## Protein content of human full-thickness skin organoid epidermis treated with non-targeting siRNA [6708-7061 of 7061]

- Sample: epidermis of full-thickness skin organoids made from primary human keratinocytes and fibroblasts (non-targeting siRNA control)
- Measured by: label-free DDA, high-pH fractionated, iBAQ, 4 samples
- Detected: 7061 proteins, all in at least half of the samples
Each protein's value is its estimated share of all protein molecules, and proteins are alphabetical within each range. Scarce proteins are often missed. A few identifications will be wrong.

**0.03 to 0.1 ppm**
Symbol	Protein
Abca1	Phospholipid-transporting ATPase ABCA1
ABCA5	Cholesterol transporter ABCA5
ABCC3	ATP-binding cassette sub-family C member 3
ABHD12B	Protein ABHD12B
ABHD17A	Alpha/beta hydrolase domain-containing protein 17A
ACVR2A	Activin receptor type-2A
AKAP11	A-kinase anchor protein 11
ALDH1L1	Cytosolic 10-formyltetrahydrofolate dehydrogenase
ALKBH8	tRNA (carboxymethyluridine(34)-5-O)-methyltransferase ALKBH8
ANTXR1	Anthrax toxin receptor 1
APAF1	Apoptotic protease-activating factor 1
ARHGAP28	Rho GTPase-activating protein 28
ARHGEF28	Rho guanine nucleotide exchange factor 28
ARID4A	AT-rich interactive domain-containing protein 4A
ARMC9	LisH domain-containing protein ARMC9
ARNT	Aryl hydrocarbon receptor nuclear translocator
AS3MT	Arsenite methyltransferase
ATM	Serine-protein kinase ATM
ATP2B3	Plasma membrane calcium-transporting ATPase 3
B3GALT6	Beta-1,3-galactosyltransferase 6
BAP1	Ubiquitin carboxyl-terminal hydrolase BAP1
BBS1	BBSome complex member BBS1
BBS2	BBSome complex member BBS2
BBS7	BBSome complex member BBS7
BLNK	B-cell linker protein
BMPR2	Bone morphogenetic protein receptor type-2
BRD1	Bromodomain-containing protein 1
BRD2	Bromodomain-containing protein 2
BRD7	Bromodomain-containing protein 7
BRD8	Bromodomain-containing protein 8
BUD13	BUD13 homolog
C1orf43	Protein C1orf43
CA5B	Carbonic anhydrase 5B, mitochondrial
CA9	Carbonic anhydrase 9
CACHD1	VWFA and cache domain-containing protein 1
CAPN15	Calpain-15
CBX8	Chromobox protein homolog 8
CCDC174	Coiled-coil domain-containing protein 174
CCDC88C	Protein Daple
CCN1	CCN family member 1
CCND2	G1/S-specific cyclin-D2
CCNL1	Cyclin-L1
CCNT1	Cyclin-T1
CDC42BPA	Serine/threonine-protein kinase MRCK alpha
CDK5RAP1	Mitochondrial tRNA methylthiotransferase CDK5RAP1
CENPB	Major centromere autoantigen B
CEP192	Centrosomal protein of 192 kDa
CEP250	Centrosome-associated protein CEP250
CHD1	Chromodomain-helicase-DNA-binding protein 1
CHD3	Chromodomain-helicase-DNA-binding protein 3
CHEK1	Serine/threonine-protein kinase Chk1
CHI3L1	Chitinase-3-like protein 1
CHSY1	Chondroitin sulfate synthase 1
CILK1	Serine/threonine-protein kinase ICK
COL18A1	Collagen alpha-1(XVIII) chain
COL1A2	Collagen alpha-2(I) chain
CRACDL	CRACD-like protein
CREBBP	CREB-binding protein
CRISPLD2	Cysteine-rich secretory protein LCCL domain-containing 2
CSAD	Cysteine sulfinic acid decarboxylase
CSPG4	Chondroitin sulfate proteoglycan 4
CWF19L2	CWF19-like protein 2
CYP2W1	Cytochrome P450 2W1
CYP4F11	Cytochrome P450 4F11
CYRIA	CYFIP-related Rac1 interactor A
DDX59	Probable ATP-dependent RNA helicase DDX59
DENND2B	DENN domain-containing protein 2B
DENND4A	C-myc promoter-binding protein
DEPTOR	DEP domain-containing mTOR-interacting protein
DGCR2	Integral membrane protein DGCR2/IDD
DGCR8	Microprocessor complex subunit DGCR8
DGKH	Diacylglycerol kinase eta
DHX58	ATP-dependent RNA helicase DHX58
DMWD	Dystrophia myotonica WD repeat-containing protein
DNM3	Dynamin-3
DOCK11	Dedicator of cytokinesis protein 11
DYNC2H1	Cytoplasmic dynein 2 heavy chain 1
ECE1	Endothelin-converting enzyme 1
EDEM2	ER degradation-enhancing alpha-mannosidase-like protein 2
EFEMP2	EGF-containing fibulin-like extracellular matrix protein 2
EHMT2	Histone-lysine N-methyltransferase EHMT2
EIF2AK3	Eukaryotic translation initiation factor 2-alpha kinase 3
ELOA	Elongin-A
EP400	E1A-binding protein p400
FAM120C	Constitutive coactivator of PPAR-gamma-like protein 2
FAM83D	Protein FAM83D
FARP1	FERM, ARHGEF and pleckstrin domain-containing protein 1
FBH1	F-box DNA helicase 1
FBN2	Fibrillin-2
FBXL19	F-box/LRR-repeat protein 19
FBXO6	F-box only protein 6
FBXW8	F-box/WD repeat-containing protein 8
FZR1	Fizzy-related protein homolog
GALC	Galactocerebrosidase
GALNT11	Polypeptide N-acetylgalactosaminyltransferase 11
GANC	Neutral alpha-glucosidase C
GAPDHS	Glyceraldehyde-3-phosphate dehydrogenase, testis-specific
GGA2	ADP-ribosylation factor-binding protein GGA2
GPAM	Glycerol-3-phosphate acyltransferase 1, mitochondrial
GRIP1	Glutamate receptor-interacting protein 1
GSE1	Genetic suppressor element 1
GSPT2	Eukaryotic peptide chain release factor GTP-binding subunit ERF3B
HAUS8	HAUS augmin-like complex subunit 8
HCFC2	Host cell factor 2
HERC6	Probable E3 ubiquitin-protein ligase HERC6
HIP1	Huntingtin-interacting protein 1
HMBOX1	Homeobox-containing protein 1
HPDL	4-hydroxyphenylpyruvate dioxygenase-like protein
HPS3	BLOC-2 complex member HPS3
IFIT2	Interferon-induced protein with tetratricopeptide repeats 2
INSR	Insulin receptor
IRX4	Iroquois-class homeodomain protein IRX-4
ISG20L2	Interferon-stimulated 20 kDa exonuclease-like 2
ITGA4	Integrin alpha-4
ITPKB	Inositol-trisphosphate 3-kinase B
JAG1	Protein jagged-1
JAK2	Tyrosine-protein kinase JAK2
KDM5B	Lysine-specific demethylase 5B
KDM6A/UTY	Lysine-specific demethylase 6A
KLHL22	Kelch-like protein 22
KLHL26	Kelch-like protein 26
KMT2D	Histone-lysine N-methyltransferase 2D
KNTC1	Kinetochore-associated protein 1
L3MBTL2	Lethal(3)malignant brain tumor-like protein 2
LENG8	Leukocyte receptor cluster member 8
LIMK1	LIM domain kinase 1
LIPH	Lipase member H
LNX2	Ligand of Numb protein X 2
LRRC8D	Volume-regulated anion channel subunit LRRC8D
MAP4K2	Mitogen-activated protein kinase kinase kinase kinase 2
MAST3	Microtubule-associated serine/threonine-protein kinase 3
MCAM	Cell surface glycoprotein MUC18
MED13	Mediator of RNA polymerase II transcription subunit 13
METTL25	Probable methyltransferase-like protein 25
METTL2B	tRNA N(3)-cytidine methyltransferase METTL2B
MID1	E3 ubiquitin-protein ligase Midline-1
MORC2	ATPase MORC2
MTO1	5-taurinomethyluridine-[tRNA] synthase subunit MTO1, mitochondrial
MX2	Interferon-induced GTP-binding protein Mx2
MYO9A	Unconventional myosin-IXa
NARF	Nuclear prelamin A recognition factor
NCAPD2	Condensin complex subunit 1
NCOA3	Nuclear receptor coactivator 3
NDEL1	Nuclear distribution protein nudE-like 1
NOCT	Nocturnin
NOD2	Nucleotide-binding oligomerization domain-containing protein 2
NR2C2	Nuclear receptor subfamily 2 group C member 2
NRDE2	Nuclear exosome regulator NRDE2
NSD3	Histone-lysine N-methyltransferase NSD3
OAF	Out at first protein homolog
OXNAD1	Oxidoreductase NAD-binding domain-containing protein 1
PAN3	PAN2-PAN3 deadenylation complex subunit PAN3
PARP2	Poly [ADP-ribose] polymerase 2
PAXIP1	PAX-interacting protein 1
PCIF1	mRNA (2'-O-methyladenosine-N(6)-)-methyltransferase
PCNT	Pericentrin
PCNX3	Pecanex-like protein 3
PCSK6	Proprotein convertase subtilisin/kexin type 6
PDE8A	High affinity cAMP-specific and IBMX-insensitive 3',5'-cyclic phosphodiesterase 8A
PEAK1	Inactive tyrosine-protein kinase PEAK1
PEX10	Peroxisome biogenesis factor 10
PEX13	Peroxisomal membrane protein PEX13
PGAP1	GPI inositol-deacylase
PIBF1	Progesterone-induced-blocking factor 1
PIGA	Phosphatidylinositol N-acetylglucosaminyltransferase subunit A
PIGB	GPI alpha-1,2-mannosyltransferase 3
PIGW	Glucosaminyl-phosphatidylinositol-acyltransferase PIGW
PIK3CD	Phosphatidylinositol 4,5-bisphosphate 3-kinase catalytic subunit delta isoform
PKN1	Serine/threonine-protein kinase N1
PLAUR	Urokinase plasminogen activator surface receptor
PLEKHA8/PLEKHA8P1	Pleckstrin homology domain-containing family A member 8
PLEKHG1	Pleckstrin homology domain-containing family G member 1
PLEKHG6	Pleckstrin homology domain-containing family G member 6
PLXNA2	Plexin-A2
PLXNA3	Plexin-A3
POLRMT	DNA-directed RNA polymerase, mitochondrial
POMGNT1	Protein O-linked-mannose beta-1,2-N-acetylglucosaminyltransferase 1
PRIM1	DNA primase small subunit
PRKCA	Protein kinase C alpha type
PRMT9	Protein arginine N-methyltransferase 9
PRPF39	Pre-mRNA-processing factor 39
PSG3/PSG1	Pregnancy-specific beta-1-glycoprotein 3
RAD51	DNA repair protein RAD51 homolog 1
RAD54L2	Helicase ARIP4
RASSF3	Ras association domain-containing protein 3
RBL2	Retinoblastoma-like protein 2
RBM23	Probable RNA-binding protein 23
RBM6	RNA-binding protein 6
RECQL5	ATP-dependent DNA helicase Q5
RERE	Arginine-glutamic acid dipeptide repeats protein
RIC1	Guanine nucleotide exchange factor subunit RIC1
RNF10	E3 ubiquitin-protein ligase RNF10
RNF223	RING finger protein 223
RNF34	E3 ubiquitin-protein ligase RNF34
RPS6KC1	Ribosomal protein S6 kinase delta-1
RPUSD2	Pseudouridylate synthase RPUSD2
RSBN1L	Lysine-specific demethylase RSBN1L
RSPRY1	RING finger and SPRY domain-containing protein 1
RUNDC3A	RUN domain-containing protein 3A
SAMD12	Sterile alpha motif domain-containing protein 12
SCAF11	Protein SCAF11
SCAI	Protein SCAI
SDCCAG8	Serologically defined colon cancer antigen 8
SDE2	Splicing regulator SDE2
SEMA3C	Semaphorin-3C
SEMA3F	Semaphorin-3F
SERGEF	Secretion-regulating guanine nucleotide exchange factor
SETD1B	Histone-lysine N-methyltransferase SETD1B
SHB	SH2 domain-containing adapter protein B
SHROOM2	Protein Shroom2
SIGIRR	Single Ig IL-1-related receptor
SIK1	Serine/threonine-protein kinase SIK1
SIN3B	Paired amphipathic helix protein Sin3b
SLC12A7	Solute carrier family 12 member 7
SLC26A6	Solute carrier family 26 member 6
SLC30A9	Proton-coupled zinc antiporter SLC30A9, mitochondrial
SLC38A10	Solute carrier family 38 member 10
SLC39A14	Metal cation symporter ZIP14
SMC6	Structural maintenance of chromosomes protein 6
SMURF2	E3 ubiquitin-protein ligase SMURF2
SNTB1	Beta-1-syntrophin
SNX19	Sorting nexin-19
SOS2	Son of sevenless homolog 2
SOWAHB	Ankyrin repeat domain-containing protein SOWAHB
SPEN	Msx2-interacting protein
SREBF1	Sterol regulatory element-binding protein 1
SRGAP3	SLIT-ROBO Rho GTPase-activating protein 3
SZT2	KICSTOR complex protein SZT2
TAB3	TGF-beta-activated kinase 1 and MAP3K7-binding protein 3
TAF2	Transcription initiation factor TFIID subunit 2
TESK2	Dual specificity testis-specific protein kinase 2
TFE3	Transcription factor E3
THNSL2	Threonine synthase-like 2
THSD4	Thrombospondin type-1 domain-containing protein 4
TLK1	Serine/threonine-protein kinase tousled-like 1
TLN2	Talin-2
TMEM87B	Transmembrane protein 87B
TNS3	Tensin-3
TRAF3	TNF receptor-associated factor 3
TSEN2	tRNA-splicing endonuclease subunit Sen2
TSKU	Tsukushi
TTC12	Tetratricopeptide repeat protein 12
TTC13	Tetratricopeptide repeat protein 13
TUBB1	Tubulin beta-1 chain
TUBGCP6	Gamma-tubulin complex component 6
TUT4	Terminal uridylyltransferase 4
TXNRD3	Thioredoxin reductase 3
UBN2	Ubinuclein-2
UCK1	Uridine-cytidine kinase 1
UHRF2	E3 ubiquitin-protein ligase UHRF2
USP11	Ubiquitin carboxyl-terminal hydrolase 11
USP2	Ubiquitin carboxyl-terminal hydrolase 2
USP20	Ubiquitin carboxyl-terminal hydrolase 20
VASN	Vasorin
VPS13B	Intermembrane lipid transfer protein VPS13B
VRK3	Serine/threonine-protein kinase VRK3
WDR83	WD repeat domain-containing protein 83
WDR89	WD repeat-containing protein 89
WRAP73	WD repeat-containing protein WRAP73
WWP2	NEDD4-like E3 ubiquitin-protein ligase WWP2
ZBTB4	Zinc finger and BTB domain-containing protein 4
ZBTB43	Zinc finger and BTB domain-containing protein 43
ZFC3H1	Zinc finger C3H1 domain-containing protein
ZMYM3	Zinc finger MYM-type protein 3
ZMYM4	Zinc finger MYM-type protein 4
ZNF609	Zinc finger protein 609
ZNF770	Zinc finger protein 770
ZNF91	Zinc finger protein 91

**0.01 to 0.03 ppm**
Gene name	Protein
ALPK1	Alpha-protein kinase 1
ALS2	Alsin
AOC1	Diamine oxidase [copper-containing]
ARHGEF3	Rho guanine nucleotide exchange factor 3
ASXL2	Putative Polycomb group protein ASXL2
ATP10D	Phospholipid-transporting ATPase VD
BLTP3B	Bridge-like lipid transfer protein family member 3B
C4B	Complement C4-B
CABIN1	Calcineurin-binding protein cabin-1
CBLB	E3 ubiquitin-protein ligase CBL-B
CCDC61	Centrosomal protein CCDC61
CENPC	Centromere protein C
CEP350	Centrosome-associated protein 350
CHFR	E3 ubiquitin-protein ligase CHFR
CHPF	Chondroitin sulfate synthase 2
CHTF18	Chromosome transmission fidelity protein 18 homolog
DALRD3	DALR anticodon-binding domain-containing protein 3
DENND1A	DENN domain-containing protein 1A
DIP2C	Disco-interacting protein 2 homolog C
DMD	Dystrophin
DNAAF2	Protein kintoun
DSTYK	Dual serine/threonine and tyrosine protein kinase
FKRP	Ribitol 5-phosphate transferase FKRP
FLNC	Filamin-C
FNIP2/FNIP1	Folliculin-interacting protein 2
GAB2	GRB2-associated-binding protein 2
HBP1	HMG box-containing protein 1
IFT172	Intraflagellar transport protein 172 homolog
IFT56	Intraflagellar transport protein 56
IRS2	Insulin receptor substrate 2
KALRN	Kalirin
KBTBD11	Kelch repeat and BTB domain-containing protein 11
KDM5A	Lysine-specific demethylase 5A
KMT2C	Histone-lysine N-methyltransferase 2C
LTBP2	Latent-transforming growth factor beta-binding protein 2
LY75	Lymphocyte antigen 75
MAP1B	Microtubule-associated protein 1B
MCTP2	Multiple C2 and transmembrane domain-containing protein 2
MFHAS1	Malignant fibrous histiocytoma-amplified sequence 1
MKI67	Proliferation marker protein Ki-67
MYO5C	Unconventional myosin-Vc
MYZAP	Myocardial zonula adherens protein
NCAPD3	Condensin-2 complex subunit D3
NCOA6	Nuclear receptor coactivator 6
NCOA7	Nuclear receptor coactivator 7
NEO1	Neogenin
NFX1	Transcriptional repressor NF-X1
NKTR	NK-tumor recognition protein
NYNRIN	Protein NYNRIN
PHF3	PHD finger protein 3
PHLPP1	PH domain leucine-rich repeat-containing protein phosphatase 1
POGLUT2	Protein O-glucosyltransferase 2
RUBCN	Run domain Beclin-1-interacting and cysteine-rich domain-containing protein
SDK2	Protein sidekick-2
SH3RF1	E3 ubiquitin-protein ligase SH3RF1
SHROOM3	Protein Shroom3
SMARCA1	SWI/SNF-related matrix-associated actin-dependent regulator of chromatin subfamily A member 1
SMC5	Structural maintenance of chromosomes protein 5
Snrk	SNF-related serine/threonine-protein kinase
SRGAP1	SLIT-ROBO Rho GTPase-activating protein 1
STK35	Serine/threonine-protein kinase 35
SUZ12	Polycomb protein SUZ12
SYNJ2	Synaptojanin-2
TAF1	Transcription initiation factor TFIID subunit 1
TPRN	Taperin
TTC21B	Tetratricopeptide repeat protein 21B
TULP3	Tubby-related protein 3
TUT1	Speckle targeted PIP5K1A-regulated poly(A) polymerase
UBE3D	E3 ubiquitin-protein ligase E3D
UVSSA	UV-stimulated scaffold protein A
WDHD1	WD repeat and HMG-box DNA-binding protein 1
YEATS2	YEATS domain-containing protein 2
ZBTB7C	Zinc finger and BTB domain-containing protein 7C
ZNF644	Zinc finger protein 644

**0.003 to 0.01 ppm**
Gene	Protein name
APC	Adenomatous polyposis coli protein
ARAP3	Arf-GAP with Rho-GAP domain, ANK repeat and PH domain-containing protein 3
DMXL2	DmX-like protein 2
KDM2B	Lysine-specific demethylase 2B
NSD1	Histone-lysine N-methyltransferase, H3 lysine-36 specific
POLE	DNA polymerase epsilon catalytic subunit A
SETX	Probable helicase senataxin
SORBS1	Sorbin and SH3 domain-containing protein 1
TNKS2	Poly [ADP-ribose] polymerase tankyrase-2
TRPM7	Transient receptor potential cation channel subfamily M member 7
TTN	Titin
ZNF451	E3 SUMO-protein ligase ZNF451